## Os11g0610700 protein (LOC_Os11g39650) in Oryza sativa

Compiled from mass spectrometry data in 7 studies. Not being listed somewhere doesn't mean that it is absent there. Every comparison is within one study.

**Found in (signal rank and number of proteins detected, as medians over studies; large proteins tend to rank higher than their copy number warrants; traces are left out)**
* leaf (Oryza sativa with Magnaporthe oryzae)	rank 820 of 2300 (1 study)
* anther	rank 920 of 1700 (1 study)
* shoot	rank 1700 of 4300 (1 study)
* shoot (Oryza sativa with Rhizoctonia solani)	rank 1700 of 4300 (1 study)
* leaf	rank 1900 of 4500 (4 studies, 840 to 4100)
* seedling	rank 2400 of 4200 (1 study)